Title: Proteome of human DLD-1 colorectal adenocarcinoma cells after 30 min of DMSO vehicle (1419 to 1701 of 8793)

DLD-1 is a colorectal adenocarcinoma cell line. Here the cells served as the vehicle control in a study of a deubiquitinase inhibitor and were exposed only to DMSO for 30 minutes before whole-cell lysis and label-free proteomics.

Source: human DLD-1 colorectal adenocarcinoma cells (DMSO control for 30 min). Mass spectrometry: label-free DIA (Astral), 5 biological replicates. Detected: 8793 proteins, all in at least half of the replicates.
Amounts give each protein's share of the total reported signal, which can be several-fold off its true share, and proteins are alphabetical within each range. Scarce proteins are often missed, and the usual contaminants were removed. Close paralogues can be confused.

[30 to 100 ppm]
- ADRM1 – Proteasomal ubiquitin receptor ADRM1 [Q16186]
- ADSL – Adenylosuccinate lyase [P30566]
- ADSS2 – Adenylosuccinate synthetase isozyme 2 [P30520]
- AFG3L2 – Mitochondrial inner membrane m-AAA protease component AFG3L2 [Q9Y4W6]
- AGK – Acylglycerol kinase, mitochondrial [Q53H12]
- AHCYL1 – S-adenosylhomocysteine hydrolase-like protein 1 [O43865]
- ALDH5A1 – Succinate-semialdehyde dehydrogenase, mitochondrial [P51649]
- APBB2 – Amyloid beta precursor protein binding family B member 2 [Q92870]
- ARL3 – ADP-ribosylation factor-like protein 3 [P36405]
- ARL8B – ADP-ribosylation factor-like protein 8B [Q9NVJ2]
- ARMT1 – Damage-control phosphatase ARMT1 [Q9H993]
- ARPP19 – cAMP-regulated phosphoprotein 19 [P56211]
- ATP5MJ – ATP synthase F(0) complex subunit j, mitochondrial [P56378]
- BID – BH3-interacting domain death agonist [P55957]
- BIN1 – Myc box-dependent-interacting protein 1 [O00499]
- BLMH – Bleomycin hydrolase [Q13867]
- BMS1 – Ribosome biogenesis protein BMS1 homolog [Q14692]
- BUD31 – Protein BUD31 homolog [P41223]
- BYSL – Bystin [Q13895]
- C9orf78 – Splicing factor C9orf78 [Q9NZ63]
- CAB39 – Calcium-binding protein 39 [Q9Y376]
- CAPG – Macrophage-capping protein [P40121]
- CAVIN1 – Caveolae-associated protein 1 [Q6NZI2]
- CCAR1 – Cell division cycle and apoptosis regulator protein 1 [Q8IX12]
- CD59 – CD59 glycoprotein [P13987]
- CDC23 – Cell division cycle protein 23 homolog [Q9UJX2]
- CDK2 – Cyclin-dependent kinase 2 [P24941]
- CDKN2AIP – CDKN2A-interacting protein [Q9NXV6]
- CHLSN – Protein cholesin [Q9BRJ6]
- CHMP5 – Charged multivesicular body protein 5 [Q9NZZ3]
- CIAO2B – Cytosolic iron-sulfur assembly component 2B [Q9Y3D0]
- CISD2 – CDGSH iron-sulfur domain-containing protein 2 [Q8N5K1]
- CLPX – ATP-dependent clpX-like chaperone, mitochondrial [O76031]
- CLTB – Clathrin light chain B [P09497]
- CLUH – Clustered mitochondria protein homolog [O75153]
- CMBL – Carboxymethylenebutenolidase homolog [Q96DG6]
- COG2 – Conserved oligomeric Golgi complex subunit 2 [Q14746]
- COLGALT1 – Procollagen galactosyltransferase 1 [Q8NBJ5]
- COPS6 – COP9 signalosome complex subunit 6 [Q7L5N1]
- COPS8 – COP9 signalosome complex subunit 8 [Q99627]
- CORO1B – Coronin-1B [Q9BR76]
- COX15 – Heme A synthase COX15 [Q7KZN9]
- COX6A1 – Cytochrome c oxidase subunit 6A1, mitochondrial [P12074]
- CPOX – Oxygen-dependent coproporphyrinogen-III oxidase, mitochondrial [P36551]
- CREG1 – Protein CREG1 [O75629]
- CRELD2 – Protein disulfide isomerase CRELD2 [Q6UXH1]
- CRK – Adapter molecule crk [P46108]
- CSNK2A2 – Casein kinase II subunit alpha' [P19784]
- CTSB – Cathepsin B [P07858]
- CUL4B – Cullin-4B [Q13620]
- CYFIP1 – Cytoplasmic FMR1-interacting protein 1 [Q7L576]
- DAG1 – Dystroglycan 1 [Q14118]
- DCTD – Deoxycytidylate deaminase [P32321]
- DCTN1 – Dynactin subunit 1 [Q14203]
- DDRGK1 – DDRGK domain-containing protein 1 [Q96HY6]
- DDX47 – Probable ATP-dependent RNA helicase DDX47 [Q9H0S4]
- DENR – Density-regulated protein [O43583]
- DERL1 – Derlin-1 [Q9BUN8]
- DNAJC7 – DnaJ homolog subfamily C member 7 [Q99615]
- DNASE2 – Deoxyribonuclease-2-alpha [O00115]
- DNM1L – Dynamin-1-like protein [O00429]
- DRG1 – Developmentally-regulated GTP-binding protein 1 [Q9Y295]
- DYNC1LI2 – Cytoplasmic dynein 1 light intermediate chain 2 [O43237]
- DYNLL2 – Dynein light chain 2, cytoplasmic [Q96FJ2]
- DYNLT1 – Dynein light chain Tctex-type 1 [P63172]
- ECH1 – Delta(3,5)-Delta(2,4)-dienoyl-CoA isomerase, mitochondrial [Q13011]
- ECHDC1 – Ethylmalonyl-CoA decarboxylase [Q9NTX5]
- ECPAS – Proteasome adapter and scaffold protein ECM29 [Q5VYK3]
- EFHD2 – EF-hand domain-containing protein D2 [Q96C19]
- EIF2AK2 – Interferon-induced, double-stranded RNA-activated protein kinase [P19525]
- ELAC2 – Zinc phosphodiesterase ELAC protein 2 [Q9BQ52]
- EMD – Emerin [P50402]
- EML4 – Echinoderm microtubule-associated protein-like 4 [Q9HC35]
- EPS8L2 – Epidermal growth factor receptor kinase substrate 8-like protein 2 [Q9H6S3]
- FAM120A – Constitutive coactivator of PPAR-gamma-like protein 1 [Q9NZB2]
- FAM50A – Protein FAM50A [Q14320]
- FKBP11 – Peptidyl-prolyl cis-trans isomerase FKBP11 [Q9NYL4]
- FTH1 – Ferritin heavy chain [P02794]
- GAMT – Guanidinoacetate N-methyltransferase [Q14353]
- GBE1 – 1,4-alpha-glucan-branching enzyme [Q04446]
- GDI1 – Rab GDP dissociation inhibitor alpha [P31150]
- GGH – Gamma-glutamyl hydrolase [Q92820]
- GMDS – GDP-mannose 4,6 dehydratase [O60547]
- GMPPB – Mannose-1-phosphate guanylyltransferase catalytic subunit beta [Q9Y5P6]
- GNL3 – Guanine nucleotide-binding protein-like 3 [Q9BVP2]
- GNPNAT1 – Glucosamine 6-phosphate N-acetyltransferase [Q96EK6]
- GPS1 – COP9 signalosome complex subunit 1 [Q13098]
- GRB2 – Growth factor receptor-bound protein 2 [P62993]
- GRWD1 – Glutamate-rich WD repeat-containing protein 1 [Q9BQ67]
- GSTK1 – Glutathione S-transferase kappa 1 [Q9Y2Q3]
- H1-10 – Histone H1.10 [Q92522]
- HCFC1 – Host cell factor 1 [P51610]
- HDAC2 – Histone deacetylase 2 [Q92769]
- HEBP2 – Heme-binding protein 2 [Q9Y5Z4]
- HK1 – Hexokinase-1 [P19367]
- HMBS – Porphobilinogen deaminase [P08397]
- HMGCS1 – Hydroxymethylglutaryl-CoA synthase, cytoplasmic [Q01581]
- HSPA4L – Heat shock 70 kDa protein 4L [O95757]
- HTATIP2 – Protein HTATIP2 [Q9BUP3]
- IFT25 – Intraflagellar transport protein 25 homolog [Q9Y547]
- IGF2R – Cation-independent mannose-6-phosphate receptor [P11717]
- ISOC1 – Isochorismatase domain-containing protein 1 [Q96CN7]
- IST1 – IST1 homolog [P53990]
- JAGN1 – Protein jagunal homolog 1 [Q8N5M9]
- KLC2 – Kinesin light chain 2 [Q9H0B6]
- LACTB2 – Endoribonuclease LACTB2 [Q53H82]
- LAMTOR1 – Ragulator complex protein LAMTOR1 [Q6IAA8]
- LANCL1 – Glutathione S-transferase LANCL1 [O43813]
- LBR – Delta(14)-sterol reductase LBR [Q14739]
- LLGL2 – LLGL scribble cell polarity complex component 2 [Q6P1M3]
- LLPH – Protein LLP homolog [Q9BRT6]
- LRRFIP1 – Leucine-rich repeat flightless-interacting protein 1 [Q32MZ4]
- LSM12 – Protein LSM12 [Q3MHD2]
- LSS – Lanosterol synthase [P48449]
- M6PR – Cation-dependent mannose-6-phosphate receptor [P20645]
- MAGI3 – Membrane-associated guanylate kinase, WW and PDZ domain-containing protein 3 [Q5TCQ9]
- MAN1A1 – Mannosyl-oligosaccharide 1,2-alpha-mannosidase IA [P33908]
- MAN2A1 – Alpha-mannosidase 2 [Q16706]
- MAPK13 – Mitogen-activated protein kinase 13 [O15264]
- MBNL1 – Muscleblind-like protein 1 [Q9NR56]
- METAP2 – Methionine aminopeptidase 2 [P50579]
- MFHAS1 – Malignant fibrous histiocytoma-amplified sequence 1 [Q9Y4C4]
- MISP – Mitotic interactor and substrate of PLK1 [Q8IVT2]
- MKI67 – Proliferation marker protein Ki-67 [P46013]
- MPST – 3-mercaptopyruvate sulfurtransferase [P25325]
- MRPL39 – Large ribosomal subunit protein mL39 [Q9NYK5]
- MRPL53 – Large ribosomal subunit protein mL53 [Q96EL3]
- MT-ATP6 – ATP synthase F(0) complex subunit a [P00846]
- MYG1 – MYG1 exonuclease [Q9HB07]
- MYH10 – Myosin-10 [P35580]
- MYO6 – Unconventional myosin-VI [Q9UM54]
- MYOF – Myoferlin [Q9NZM1]
- NAE1 – NEDD8-activating enzyme E1 regulatory subunit [Q13564]
- NAXE – NAD(P)H-hydrate epimerase [Q8NCW5]
- NCBP1 – Nuclear cap-binding protein subunit 1 [Q09161]
- NCBP2 – Nuclear cap-binding protein subunit 2 [P52298]
- NCLN – BOS complex subunit NCLN [Q969V3]
- NDRG1 – Protein NDRG1 [Q92597]
- NDUFA13 – NADH dehydrogenase [ubiquinone] 1 alpha subcomplex subunit 13 [Q9P0J0]
- NDUFA6 – NADH dehydrogenase [ubiquinone] 1 alpha subcomplex subunit 6 [P56556]
- NDUFS8 – NADH dehydrogenase [ubiquinone] iron-sulfur protein 8, mitochondrial [O00217]
- NHP2 – H/ACA ribonucleoprotein complex subunit 2 [Q9NX24]
- NIP7 – 60S ribosome subunit biogenesis protein NIP7 homolog [Q9Y221]
- NIT2 – Omega-amidase NIT2 [Q9NQR4]
- NNT – NAD(P) transhydrogenase, mitochondrial [Q13423]
- NOL9 – Polynucleotide 5'-hydroxyl-kinase NOL9 [Q5SY16]
- NOP14 – Nucleolar protein 14 [P78316]
- NOP16 – Nucleolar protein 16 [Q9Y3C1]
- NQO2 – Ribosyldihydronicotinamide dehydrogenase [quinone] [P16083]
- NSF – Vesicle-fusing ATPase [P46459]
- NUCB1 – Nucleobindin-1 [Q02818]
- NUP155 – Nuclear pore complex protein Nup155 [O75694]
- NUP210 – Nuclear pore membrane glycoprotein 210 [Q8TEM1]
- NUP58 – Nucleoporin p58/p45 [Q9BVL2]
- OCIAD1 – OCIA domain-containing protein 1 [Q9NX40]
- OGDH – 2-oxoglutarate dehydrogenase complex component E1 [Q02218]
- OGFOD1 – Prolyl 3-hydroxylase OGFOD1 [Q8N543]
- OGT – UDP-N-acetylglucosamine--peptide N-acetylglucosaminyltransferase 110 kDa subunit [O15294]
- P4HA2 – Prolyl 4-hydroxylase subunit alpha-2 [O15460]
- PACSIN2 – Protein kinase C and casein kinase substrate in neurons protein 2 [Q9UNF0]
- PARVA – Alpha-parvin [Q9NVD7]
- PBDC1 – Protein PBDC1 [Q9BVG4]
- PBK – Lymphokine-activated killer T-cell-originated protein kinase [Q96KB5]
- PCYT1A – Choline-phosphate cytidylyltransferase A [P49585]
- PDCD4 – Programmed cell death protein 4 [Q53EL6]
- PDS5A – Sister chromatid cohesion protein PDS5 homolog A [Q29RF7]
- PEF1 – Peflin [Q9UBV8]
- PFKM – ATP-dependent 6-phosphofructokinase, muscle type [P08237]
- PFN2 – Profilin-2 [P35080]
- PGAM5 – Serine/threonine-protein phosphatase PGAM5, mitochondrial [Q96HS1]
- PHF10 – PHD finger protein 10 [Q8WUB8]
- PITPNA – Phosphatidylinositol transfer protein alpha isoform [Q00169]
- PMPCB – Mitochondrial-processing peptidase subunit beta [O75439]
- PNPT1 – Polyribonucleotide nucleotidyltransferase 1, mitochondrial [Q8TCS8]
- PODXL – Podocalyxin [O00592]
- POLR2G – DNA-directed RNA polymerase II subunit RPB7 [P62487]
- POLR2H – DNA-directed RNA polymerases I, II, and III subunit RPABC3 [P52434]
- POLR2I – DNA-directed RNA polymerase II subunit RPB9 [P36954]
- PPIE – Peptidyl-prolyl cis-trans isomerase E [Q9UNP9]
- PPP4C – Serine/threonine-protein phosphatase 4 catalytic subunit [P60510]
- PPP5C – Serine/threonine-protein phosphatase 5 [P53041]
- PRCP – Lysosomal Pro-X carboxypeptidase [P42785]
- PRPF31 – U4/U6 small nuclear ribonucleoprotein Prp31 [Q8WWY3]
- PRSS8 – Prostasin [Q16651]
- PSMB8 – Proteasome subunit beta type-8 [P28062]
- PSMD10 – 26S proteasome non-ATPase regulatory subunit 10 [O75832]
- PSMD14 – 26S proteasome non-ATPase regulatory subunit 14 [O00487]
- PTBP3 – Polypyrimidine tract-binding protein 3 [O95758]
- PTGR1 – Prostaglandin reductase 1 [Q14914]
- PTPN1 – Tyrosine-protein phosphatase non-receptor type 1 [P18031]
- PTPN11 – Tyrosine-protein phosphatase non-receptor type 11 [Q06124]
- PYGB – Glycogen phosphorylase, brain form [P11216]
- PYGM – Glycogen phosphorylase, muscle form [P11217]
- QPRT – Nicotinate-nucleotide pyrophosphorylase [carboxylating] [Q15274]
- RAD50 – DNA repair protein RAD50 [Q92878]
- RANBP2 – E3 SUMO-protein ligase RanBP2 [P49792]
- RAP1GDS1 – Rap1 GTPase-GDP dissociation stimulator 1 [P52306]
- RECQL – ATP-dependent DNA helicase Q1 [P46063]
- RFC4 – Replication factor C subunit 4 [P35249]
- RFC5 – Replication factor C subunit 5 [P40937]
- RNF2 – E3 ubiquitin-protein ligase RING2 [Q99496]
- RPA1 – Replication protein A 70 kDa DNA-binding subunit [P27694]
- RPL7L1 – Ribosomal protein uL30-like [Q6DKI1]
- RPS6KA1 – Ribosomal protein S6 kinase alpha-1 [Q15418]
- RRP1 – Ribosomal RNA processing protein 1 homolog A [P56182]
- RRP12 – RRP12-like protein [Q5JTH9]
- RRP15 – RRP15-like protein [Q9Y3B9]
- SAP18 – Histone deacetylase complex subunit SAP18 [O00422]
- SBF1 – Myotubularin-related protein 5 [O95248]
- SCAF11 – Protein SCAF11 [Q99590]
- SCAMP4 – Secretory carrier-associated membrane protein 4 [Q969E2]
- SEC13 – Protein SEC13 homolog [P55735]
- SEC23A – Protein transport protein Sec23A [Q15436]
- SEC23IP – SEC23-interacting protein [Q9Y6Y8]
- SEC24D – Protein transport protein Sec24D [O94855]
- SEC63 – Translocation protein SEC63 homolog [Q9UGP8]
- SF3A2 – Splicing factor 3A subunit 2 [Q15428]
- SF3B5 – Splicing factor 3B subunit 5 [Q9BWJ5]
- SLC12A2 – Solute carrier family 12 member 2 [P55011]
- SLC38A2 – Sodium-coupled neutral amino acid symporter 2 [Q96QD8]
- SMC2 – Structural maintenance of chromosomes protein 2 [O95347]
- SMC3 – Structural maintenance of chromosomes protein 3 [Q9UQE7]
- SNAP23 – Synaptosomal-associated protein 23 [O00161]
- SNW1 – SNW domain-containing protein 1 [Q13573]
- SON – Protein SON [P18583]
- SORD – Sorbitol dehydrogenase [Q00796]
- SPR – Sepiapterin reductase [P35270]
- SPTBN2 – Spectrin beta chain, non-erythrocytic 2 [O15020]
- SRPK1 – SRSF protein kinase 1 [Q96SB4]
- ST14 – Suppressor of tumorigenicity 14 protein [Q9Y5Y6]
- STAG1 – Cohesin subunit SA-1 [Q8WVM7]
- STAM – Signal transducing adapter molecule 1 [Q92783]
- STAT3 – Signal transducer and activator of transcription 3 [P40763]
- STAU1 – Double-stranded RNA-binding protein Staufen homolog 1 [O95793]
- STRBP – Spermatid perinuclear RNA-binding protein [Q96SI9]
- STT3B – Dolichyl-diphosphooligosaccharide--protein glycosyltransferase subunit STT3B [Q8TCJ2]
- STUB1 – E3 ubiquitin-protein ligase CHIP [Q9UNE7]
- STX12 – Syntaxin-12 [Q86Y82]
- SYAP1 – Synapse-associated protein 1 [Q96A49]
- TBC1D4 – TBC1 domain family member 4 [O60343]
- TBL2 – Transducin beta-like protein 2 [Q9Y4P3]
- TBL3 – Transducin beta-like protein 3 [Q12788]
- TCEA1 – Transcription elongation factor A protein 1 [P23193]
- TCERG1 – Transcription elongation regulator 1 [O14776]
- TEX10 – Testis-expressed protein 10 [Q9NXF1]
- TIMM8B – Mitochondrial import inner membrane translocase subunit Tim8 B [Q9Y5J9]
- TIMM9 – Mitochondrial import inner membrane translocase subunit Tim9 [Q9Y5J7]
- TJP2 – Tight junction protein 2 [Q9UDY2]
- TKFC – Triokinase/FMN cyclase [Q3LXA3]
- TMA16 – Translation machinery-associated protein 16 [Q96EY4]
- TMED5 – Transmembrane emp24 domain-containing protein 5 [Q9Y3A6]
- TMEM123 – Porimin [Q8N131]
- TMEM256 – Transmembrane protein 256 [Q8N2U0]
- TMEM41B – Transmembrane protein 41B [Q5BJD5]
- TOMM40 – Mitochondrial import receptor subunit TOM40 homolog [O96008]
- TOMM70 – Mitochondrial import receptor subunit TOM70 [O94826]
- TPP1 – Tripeptidyl-peptidase 1 [O14773]
- TPP2 – Tripeptidyl-peptidase 2 [P29144]
- TPR – Nucleoprotein TPR [P12270]
- TRIP10 – Cdc42-interacting protein 4 [Q15642]
- TRIP13 – Pachytene checkpoint protein 2 homolog [Q15645]
- TRIR – Telomerase RNA component interacting RNase [Q9BQ61]
- TSFM – Elongation factor Ts, mitochondrial [P43897]
- TST – Thiosulfate sulfurtransferase [Q16762]
- TUBG1 – Tubulin gamma-1 chain [P23258]
- TWF1 – Twinfilin-1 [Q12792]
- TYMS – Thymidylate synthase [P04818]
- UBA3 – NEDD8-activating enzyme E1 catalytic subunit [Q8TBC4]
- UBA6 – Ubiquitin-like modifier-activating enzyme 6 [A0AVT1]
- UPF1 – Regulator of nonsense transcripts 1 [Q92900]
- UQCR10 – Cytochrome b-c1 complex subunit 9 [Q9UDW1]
- VAMP8 – Vesicle-associated membrane protein 8 [Q9BV40]
- VASP – Vasodilator-stimulated phosphoprotein [P50552]
- VAT1 – Synaptic vesicle membrane protein VAT-1 homolog [Q99536]
- VTA1 – Vacuolar protein sorting-associated protein VTA1 homolog [Q9NP79]
- WASF2 – Actin-binding protein WASF2 [Q9Y6W5]
- WASH3P/WASH2P – Putative WAS protein family homolog 3 [C4AMC7]
- WDR18 – WD repeat-containing protein 18 [Q9BV38]
- WDR43 – WD repeat-containing protein 43 [Q15061]
- WDR77 – Methylosome protein WDR77 [Q9BQA1]
- XPO5 – Exportin-5 [Q9HAV4]
- YTHDF3 – YTH domain-containing family protein 3 [Q7Z739]
- ZRANB2 – Zinc finger Ran-binding domain-containing protein 2 [O95218]